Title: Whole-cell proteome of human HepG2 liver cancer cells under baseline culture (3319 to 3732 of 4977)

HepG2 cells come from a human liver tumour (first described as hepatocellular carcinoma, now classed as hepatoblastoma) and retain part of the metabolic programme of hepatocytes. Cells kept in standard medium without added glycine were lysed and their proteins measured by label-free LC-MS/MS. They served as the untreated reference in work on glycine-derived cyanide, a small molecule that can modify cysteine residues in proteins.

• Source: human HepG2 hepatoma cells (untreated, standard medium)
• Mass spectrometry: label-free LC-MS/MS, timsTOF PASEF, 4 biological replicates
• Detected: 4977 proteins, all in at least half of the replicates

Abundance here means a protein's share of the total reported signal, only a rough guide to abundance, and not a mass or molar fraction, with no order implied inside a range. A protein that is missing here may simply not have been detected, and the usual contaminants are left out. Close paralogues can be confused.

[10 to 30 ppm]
Gene,Description
ABCC2,ATP-binding cassette sub-family C member 2
ABITRAM,Protein Abitram
ABRAXAS2,BRISC complex subunit Abraxas 2
ACSF3,"Malonate--CoA ligase ACSF3, mitochondrial"
ADAM10,Disintegrin and metalloproteinase domain-containing protein 10
ADGRG6,Adhesion G-protein coupled receptor G6
ADNP,Activity-dependent neuroprotector homeobox protein
ADO,2-aminoethanethiol dioxygenase
AFMID,Kynurenine formamidase
AGK,"Acylglycerol kinase, mitochondrial"
AGXT,Alanine--glyoxylate aminotransferase
AIDA,"Axin interactor, dorsalization-associated protein"
AKAP8L,A-kinase anchor protein 8-like
AKAP9,A-kinase anchor protein 9
AMFR,E3 ubiquitin-protein ligase AMFR
ANAPC1,Anaphase-promoting complex subunit 1
ANAPC2,Anaphase-promoting complex subunit 2
ANAPC7,Anaphase-promoting complex subunit 7
ANKFY1,Rabankyrin-5
ANKRD28,Serine/threonine-protein phosphatase 6 regulatory ankyrin repeat subunit A
ANLN,Anillin
APPL2,DCC-interacting protein 13-beta
ARF1,ADP-ribosylation factor 1
ARSL,Arylsulfatase L
ASCC1,Activating signal cointegrator 1 complex subunit 1
ATAD3B,ATPase family AAA domain-containing protein 3B
ATG7,Ubiquitin-like modifier-activating enzyme ATG7
ATP2B4,Plasma membrane calcium-transporting ATPase 4
AVEN,Cell death regulator Aven
BABAM1,BRISC and BRCA1-A complex member 1
BET1L,BET1-like protein
BPNT2,"Golgi-resident adenosine 3',5'-bisphosphate 3'-phosphatase"
BRD2,Bromodomain-containing protein 2
BRD4,Bromodomain-containing protein 4
BTRC,F-box/WD repeat-containing protein 1A
BUB1B,Mitotic checkpoint serine/threonine-protein kinase BUB1 beta
BUD23,18S rRNA (guanine-N(7))-methyltransferase
C19orf47,Uncharacterized protein C19orf47
C1GALT1,Glycoprotein-N-acetylgalactosamine 3-beta-galactosyltransferase 1
CACTIN,Splicing factor Cactin
CALCOCO2,Calcium-binding and coiled-coil domain-containing protein 2
CANT1,Soluble calcium-activated nucleotidase 1
CASK,Peripheral plasma membrane protein CASK
CASP10,Caspase-10
CASP6,Caspase-6
CCNA2,Cyclin-A2
CCNH,Cyclin-H
CD109,CD109 antigen
CDC26,Anaphase-promoting complex subunit CDC26
CDC40,Pre-mRNA-processing factor 17
CDC42EP1,Cdc42 effector protein 1
CDC42EP4,Cdc42 effector protein 4
CDCA3,Cell division cycle-associated protein 3
CDK9,Cyclin-dependent kinase 9
CHD1,Chromodomain-helicase-DNA-binding protein 1
CLP1,Polyribonucleotide 5'-hydroxyl-kinase Clp1
CLPTM1,Putative lipid scramblase CLPTM1
CLPTM1L,Lipid scramblase CLPTM1L
CNOT2,CCR4-NOT transcription complex subunit 2
COG2,Conserved oligomeric Golgi complex subunit 2
COL18A1,Collagen alpha-1(XVIII) chain
COMMD2,COMM domain-containing protein 2
COX11,"Cytochrome c oxidase assembly protein COX11, mitochondrial"
CRLF1,Cytokine receptor-like factor 1
CSNK1D,Casein kinase I isoform delta
CST3,Cystatin-C
CTNNAL1,Alpha-catulin
CUL1,Cullin-1
CYP20A1,Cytochrome P450 20A1
CYP2W1,Cytochrome P450 2W1
DAB2,Disabled homolog 2
DCAF13,DDB1- and CUL4-associated factor 13
DCAF8,DDB1- and CUL4-associated factor 8
DCUN1D5,DCN1-like protein 5
DDC,Aromatic-L-amino-acid decarboxylase
DDX25,ATP-dependent RNA helicase DDX25
DDX41,Probable ATP-dependent RNA helicase DDX41
DDX50,ATP-dependent RNA helicase DDX50
DDX52,Probable ATP-dependent RNA helicase DDX52
DENND10,DENN domain-containing protein 10
DHODH,"Dihydroorotate dehydrogenase (quinone), mitochondrial"
DHRS7,Dehydrogenase/reductase SDR family member 7
DHRS7B,Dehydrogenase/reductase SDR family member 7B
DHX29,ATP-dependent RNA helicase DHX29
DHX36,ATP-dependent DNA/RNA helicase DHX36
DHX57,Putative ATP-dependent RNA helicase DHX57
DLG3,Disks large homolog 3
DNAJB4,DnaJ homolog subfamily B member 4
DNMT1,DNA (cytosine-5)-methyltransferase 1
DPP9,Dipeptidyl peptidase 9
DSG2,Desmoglein-2
ECHDC2,"Enoyl-CoA hydratase domain-containing protein 2, mitochondrial"
ECSIT,"Evolutionarily conserved signaling intermediate in Toll pathway, mitochondrial"
EHBP1L1,EH domain-binding protein 1-like protein 1
EHD4,EH domain-containing protein 4
EIF1AD,Probable RNA-binding protein EIF1AD
ELOA,Elongin-A
EMC4,ER membrane protein complex subunit 4
EMC8,ER membrane protein complex subunit 8
EPB41L5,Band 4.1-like protein 5
EPHA2,Ephrin type-A receptor 2
ERC1,ELKS/Rab6-interacting/CAST family member 1
ERCC6L,DNA excision repair protein ERCC-6-like
ERVK-19,Endogenous retrovirus group K member 19 Pol protein
ESRP2,Epithelial splicing regulatory protein 2
ETFDH,"Electron transfer flavoprotein-ubiquinone oxidoreductase, mitochondrial"
FBLIM1,Filamin-binding LIM protein 1
FBXO30,F-box only protein 30
FECH,"Ferrochelatase, mitochondrial"
FKBP15,FK506-binding protein 15
FMNL2,Formin-like protein 2
FNDC3A,Fibronectin type-III domain-containing protein 3A
FOXK1,Forkhead box protein K1
FOXRED1,FAD-dependent oxidoreductase domain-containing protein 1
FRMD8,FERM domain-containing protein 8
FTH1,Ferritin heavy chain
FXR2,RNA-binding protein FXR2
GABPA,GA-binding protein alpha chain
GALT,Galactose-1-phosphate uridylyltransferase
GDF15,Growth/differentiation factor 15
GFM2,"Ribosome-releasing factor 2, mitochondrial"
GGA1,ADP-ribosylation factor-binding protein GGA1
GGT7,Glutathione hydrolase 7
GIPC1,PDZ domain-containing protein GIPC1
GLYCTK,Glycerate kinase
GNAI1,Guanine nucleotide-binding protein G(i) subunit alpha-1
GOLGA5,Golgin subfamily A member 5
GPATCH4,G patch domain-containing protein 4
GPX2,Glutathione peroxidase 2
GPX4,Phospholipid hydroperoxide glutathione peroxidase GPX4
GTF3C1,General transcription factor 3C polypeptide 1
GTF3C2,General transcription factor 3C polypeptide 2
GTF3C4,General transcription factor 3C polypeptide 4
GYS1,"Glycogen [starch] synthase, muscle"
H3-4,Histone H3.1t
HACL1,2-hydroxyacyl-CoA lyase 1
HAX1,HCLS1-associated protein X-1
HDAC6,Protein deacetylase HDAC6
HEATR5A,HEAT repeat-containing protein 5A
HSF1,Heat shock factor protein 1
HSP90B2P,Putative endoplasmin-like protein
HTT,Huntingtin
IFNGR1,Interferon gamma receptor 1
IGSF8,Immunoglobulin superfamily member 8
IMP3,U3 small nucleolar ribonucleoprotein protein IMP3
IMPDH1,Inosine-5'-monophosphate dehydrogenase 1
INO80C,INO80 complex subunit C
INTS14,Integrator complex subunit 14
IPO11,Importin-11
IREB2,Iron-responsive element-binding protein 2
IRF2BPL,Probable E3 ubiquitin-protein ligase IRF2BPL
ITIH5,Inter-alpha-trypsin inhibitor heavy chain H5
ITPR3,"Inositol 1,4,5-trisphosphate-gated calcium channel ITPR3"
ITSN1,Intersectin-1
ITSN2,Intersectin-2
JAG1,Protein jagged-1
KATNB1,Katanin p80 WD40 repeat-containing subunit B1
KCTD5,BTB/POZ domain-containing protein KCTD5
KIF15,Kinesin-like protein KIF15
KIF1B,Kinesin-like protein KIF1B
KIF1C,Kinesin-like protein KIF1C
KIF26A,Kinesin-like protein KIF26A
KIF2C,Kinesin-like protein KIF2C
KIF4A,Chromosome-associated kinesin KIF4A
KNOP1,Lysine-rich nucleolar protein 1
KPNA1,Importin subunit alpha-5
KRR1,KRR1 small subunit processome component homolog
LACTB,"Serine beta-lactamase-like protein LACTB, mitochondrial"
LAMTOR4,Ragulator complex protein LAMTOR4
LGALS2,Galectin-2
LIN7C,Protein lin-7 homolog C
LLGL1,Lethal(2) giant larvae protein homolog 1
LMAN2L,VIP36-like protein
LONP2,"Lon protease homolog 2, peroxisomal"
LRRC41,Leucine-rich repeat-containing protein 41
LZTS2,Leucine zipper putative tumor suppressor 2
MAGI1,"Membrane-associated guanylate kinase, WW and PDZ domain-containing protein 1"
MALSU1,Mitochondrial assembly of ribosomal large subunit protein 1
MAP1S,Microtubule-associated protein 1S
MAP2K6,Dual specificity mitogen-activated protein kinase kinase 6
MAX,Protein max
MED20,Mediator of RNA polymerase II transcription subunit 20
METTL16,RNA N(6)-adenosine-methyltransferase METTL16
METTL26,Methyltransferase-like 26
METTL2A,tRNA N(3)-cytidine methyltransferase METTL2A
MFF,Mitochondrial fission factor
MFN2,Mitofusin-2
MICOS13,MICOS complex subunit MIC13
MICU1,"Calcium uptake protein 1, mitochondrial"
MIEF1,Mitochondrial ribosome and complex I assembly factor AltMIEF1
MIS18A,Protein Mis18-alpha
MMTAG2,Multiple myeloma tumor-associated protein 2
MPDZ,Multiple PDZ domain protein
MPHOSPH6,M-phase phosphoprotein 6
MRE11,Double-strand break repair protein MRE11
MRM3,"rRNA methyltransferase 3, mitochondrial"
MRPL18,Large ribosomal subunit protein uL18m
MRPL32,Large ribosomal subunit protein bL32m
MRPS12,Small ribosomal subunit protein uS12m
MRPS15,Small ribosomal subunit protein uS15m
MTM1,Myotubularin
MVB12B,Multivesicular body subunit 12B
MYLK,"Myosin light chain kinase, smooth muscle"
MYO6,Unconventional myosin-VI
NAA30,N-alpha-acetyltransferase 30
NAF1,H/ACA ribonucleoprotein complex non-core subunit NAF1
NCKIPSD,NCK-interacting protein with SH3 domain
NDC80,Kinetochore protein NDC80 homolog
NDUFB7,NADH dehydrogenase [ubiquinone] 1 beta subcomplex subunit 7
NECTIN2,Nectin-2
NEMF,Ribosome quality control complex subunit NEMF
NFKB2,Nuclear factor NF-kappa-B p100 subunit
NFXL1,NF-X1-type zinc finger protein NFXL1
NLE1,Notchless protein homolog 1
NOA1,Nitric oxide-associated protein 1
NOL4L,Nucleolar protein 4-like
NOP14,Nucleolar protein 14
NSD1,"Histone-lysine N-methyltransferase, H3 lysine-36 specific"
NT5C3A,Cytosolic 5'-nucleotidase 3A
NT5DC2,5'-nucleotidase domain-containing protein 2
NUDT1,Oxidized purine nucleoside triphosphate hydrolase
NUDT15,Nucleotide triphosphate diphosphatase NUDT15
NUDT16,U8 snoRNA-decapping enzyme
NUDT2,Bis(5'-nucleosyl)-tetraphosphatase [asymmetrical]
NUDT8,Mitochondrial coenzyme A diphosphatase NUDT8
NUP160,Nuclear pore complex protein Nup160
NXT1,NTF2-related export protein 1
OCLN,Occludin
OSGEP,tRNA N6-adenosine threonylcarbamoyltransferase
OXSM,"3-oxoacyl-[acyl-carrier-protein] synthase, mitochondrial"
PAIP2,Polyadenylate-binding protein-interacting protein 2
PAK1IP1,p21-activated protein kinase-interacting protein 1
PAK4,Serine/threonine-protein kinase PAK 4
PALS1,Protein PALS1
PANK4,4'-phosphopantetheine phosphatase
PAXBP1,PAX3- and PAX7-binding protein 1
PCBP4,Poly(rC)-binding protein 4
PCCA,"Propionyl-CoA carboxylase alpha chain, mitochondrial"
PDPR,"Pyruvate dehydrogenase phosphatase regulatory subunit, mitochondrial"
PDZD11,PDZ domain-containing protein 11
PDZD8,PDZ domain-containing protein 8
PEA15,Astrocytic phosphoprotein PEA-15
PEX13,Peroxisomal membrane protein PEX13
PGAM5,"Serine/threonine-protein phosphatase PGAM5, mitochondrial"
PHF3,PHD finger protein 3
PHYHD1,Phytanoyl-CoA dioxygenase domain-containing protein 1
PISD,"Phosphatidylserine decarboxylase proenzyme, mitochondrial"
PKN1,Serine/threonine-protein kinase N1
PLCB3,"1-phosphatidylinositol 4,5-bisphosphate phosphodiesterase beta-3"
PLD1,Phospholipase D1
PLEKHA7,Pleckstrin homology domain-containing family A member 7
POLA2,DNA polymerase alpha subunit B
POLB,DNA polymerase beta
POLD2,DNA polymerase delta subunit 2
POLR1B,DNA-directed RNA polymerase I subunit RPA2
POLR2G,DNA-directed RNA polymerase II subunit RPB7
POLR3C,DNA-directed RNA polymerase III subunit RPC3
POLR3E,DNA-directed RNA polymerase III subunit RPC5
POTEI,POTE ankyrin domain family member I
PPFIA1,Liprin-alpha-1
PPHLN1,Periphilin-1
PPP1R10,Serine/threonine-protein phosphatase 1 regulatory subunit 10
PPP1R9B,Neurabin-2
PPP3CA,Protein phosphatase 3 catalytic subunit alpha
PPP3R1,Calcineurin subunit B type 1
PPP4R3A,Serine/threonine-protein phosphatase 4 regulatory subunit 3A
PRKAA2,5'-AMP-activated protein kinase catalytic subunit alpha-2
PRPF38B,Pre-mRNA-splicing factor 38B
PSEN1,Presenilin-1
PSMG2,Proteasome assembly chaperone 2
PTCD1,"Pentatricopeptide repeat-containing protein 1, mitochondrial"
PTGR3,Prostaglandin reductase 3
PTOV1,Prostate tumor-overexpressed gene 1 protein
PTPRF,Receptor-type tyrosine-protein phosphatase F
PTPRK,Receptor-type tyrosine-protein phosphatase kappa
PUS7L,Pseudouridylate synthase PUS7L
PWP2,Periodic tryptophan protein 2 homolog
QRSL1,"Glutamyl-tRNA(Gln) amidotransferase subunit A, mitochondrial"
RABAC1,Prenylated Rab acceptor protein 1
RABGGTB,Geranylgeranyl transferase type-2 subunit beta
RABIF,Guanine nucleotide exchange factor MSS4
RALGAPB,Ral GTPase-activating protein subunit beta
RAMAC,RNA guanine-N7 methyltransferase activating subunit
RB1,Retinoblastoma-associated protein
RBM28,RNA-binding protein 28
RBM33,RNA-binding protein 33
RCC1,Regulator of chromosome condensation
RFK,Riboflavin kinase
RIOK1,Serine/threonine-protein kinase RIO1
RIOX1,Ribosomal oxygenase 1
RIOX2,Ribosomal oxygenase 2
RNASEH1,Ribonuclease H1
RNASEH2B,Ribonuclease H2 subunit B
RNF149,E3 ubiquitin-protein ligase RNF149
RNF2,E3 ubiquitin-protein ligase RING2
RNF214,RING finger protein 214
ROMO1,Reactive oxygen species modulator 1
RP2,Protein XRP2
RPL34,Large ribosomal subunit protein eL34
RPP38,Ribonuclease P protein subunit p38
RPP40,Ribonuclease P protein subunit p40
RPS19BP1,Active regulator of SIRT1
RPTOR,Regulatory-associated protein of mTOR
RRAS2,Ras-related protein R-Ras2
RSL24D1,Probable ribosome biogenesis protein RLP24
RTN3,Reticulon-3
RUSF1,RUS family member 1
SCARB2,Lysosome membrane protein 2
SCFD2,Sec1 family domain-containing protein 2
SCO2,"Protein SCO2 homolog, mitochondrial"
SDHAF3,"Succinate dehydrogenase assembly factor 3, mitochondrial"
SEC11A,Signal peptidase complex catalytic subunit SEC11A
SEC23B,Protein transport protein Sec23B
SELENOF,Selenoprotein F
SESTD1,SEC14 domain and spectrin repeat-containing protein 1
SFXN5,Sideroflexin-5
SGSH,N-sulphoglucosamine sulphohydrolase
SGTB,Small glutamine-rich tetratricopeptide repeat-containing protein beta
SH3GLB2,Endophilin-B2
SHC1,SHC-transforming protein 1
SKIC2,Superkiller complex protein 2
SKIC3,Superkiller complex protein 3
SLC25A22,Mitochondrial glutamate carrier 1
SLC25A31,ADP/ATP translocase 4
SLC38A10,Solute carrier family 38 member 10
SLFN14,Protein SLFN14
SMAD4,Mothers against decapentaplegic homolog 4
SMAP2,Stromal membrane-associated protein 2
SMARCA1,SWI/SNF-related matrix-associated actin-dependent regulator of chromatin subfamily A member 1
SMARCA5,SWI/SNF-related matrix-associated actin-dependent regulator of chromatin subfamily A member 5
SMARCC1,SWI/SNF complex subunit SMARCC1
SMARCE1,SWI/SNF-related matrix-associated actin-dependent regulator of chromatin subfamily E member 1
SMCO2,Single-pass membrane and coiled-coil domain-containing protein 2
SMG1,Serine/threonine-protein kinase SMG1
SMG8,Nonsense-mediated mRNA decay factor SMG8
SMG9,Nonsense-mediated mRNA decay factor SMG9
SNX27,Sorting nexin-27
SPAST,Spastin
SPATA20,Spermatogenesis-associated protein 20
SPEN,Msx2-interacting protein
SPRYD7,SPRY domain-containing protein 7
SPTBN4,"Spectrin beta chain, non-erythrocytic 4"
SSH3,Protein phosphatase Slingshot homolog 3
STAT6,Signal transducer and activator of transcription 6
STBD1,Starch-binding domain-containing protein 1
STEAP3,Metalloreductase STEAP3
STEEP1,STING ER exit protein
STRBP,Spermatid perinuclear RNA-binding protein
STX6,Syntaxin-6
STXBP4,Syntaxin-binding protein 4
STXBP6,Syntaxin-binding protein 6
SWAP70,Switch-associated protein 70
SYNM,Synemin
SYNRG,Synergin gamma
TAB1,TGF-beta-activated kinase 1 and MAP3K7-binding protein 1
TBC1D22A,TBC1 domain family member 22A
TBC1D24,TBC1 domain family member 24
TBK1,Serine/threonine-protein kinase TBK1
TCF25,Ribosome quality control complex subunit TCF25
TELO2,Telomere length regulation protein TEL2 homolog
TEX264,Testis-expressed protein 264
TFB2M,"Dimethyladenosine transferase 2, mitochondrial"
THOC2,THO complex subunit 2
THOC5,THO complex subunit 5
THOC7,THO complex subunit 7
TIMELESS,Protein timeless homolog
TIMM10B,Mitochondrial import inner membrane translocase subunit Tim10 B
TLE1,Transducin-like enhancer protein 1
TMED3,Transmembrane emp24 domain-containing protein 3
TMED8,Protein TMED8
TMEM245,Transmembrane protein 245
TMT1B,Thiol S-methyltransferase TMT1B
TNPO3,Transportin-3
TOE1,Target of EGR1 protein 1
TRABD,TraB domain-containing protein
TRAPPC1,Trafficking protein particle complex subunit 1
TRIM26,Tripartite motif-containing protein 26
TRIP4,Activating signal cointegrator 1
TRMT11,tRNA (guanine(10)-N(2))-methyltransferase TRMT11
TRMT5,tRNA (guanine(37)-N(1))-methyltransferase
TRUB2,"Pseudouridylate synthase TRUB2, mitochondrial"
TTC5,Tetratricopeptide repeat protein 5
TTYH3,Protein tweety homolog 3
TUBB4A,Tubulin beta-4A chain
UBAC2,Ubiquitin-associated domain-containing protein 2
UBAP1,Ubiquitin-associated protein 1
UBE2A,Ubiquitin-conjugating enzyme E2 A
UBE2B,Ubiquitin-conjugating enzyme E2 B
UBE2Q1,Ubiquitin-conjugating enzyme E2 Q1
UBE2R2,Ubiquitin-conjugating enzyme E2 R2
UBE3A,Ubiquitin-protein ligase E3A
UBIAD1,UbiA prenyltransferase domain-containing protein 1
UBQLN2,Ubiquilin-2
UGGT2,UDP-glucose:glycoprotein glucosyltransferase 2
USP13,Ubiquitin carboxyl-terminal hydrolase 13
USP28,Ubiquitin carboxyl-terminal hydrolase 28
USP34,Ubiquitin carboxyl-terminal hydrolase 34
UTP6,U3 small nucleolar RNA-associated protein 6 homolog
VAC14,Protein VAC14 homolog
VPS33B,Vacuolar protein sorting-associated protein 33B
VRK1,Serine/threonine-protein kinase VRK1
WASHC2C,WASH complex subunit 2C
WDR3,WD repeat-containing protein 3
WDR36,WD repeat-containing protein 36
WDR59,GATOR2 complex protein WDR59
WDR74,WD repeat-containing protein 74
WNK2,Serine/threonine-protein kinase WNK2
XPA,DNA repair protein complementing XP-A cells
YY1,Transcriptional repressor protein YY1
ZC3H13,Zinc finger CCCH domain-containing protein 13
ZFYVE16,Zinc finger FYVE domain-containing protein 16
ZNF346,Zinc finger protein 346
ZNF428,Zinc finger protein 428
ZNF593,Zinc finger protein 593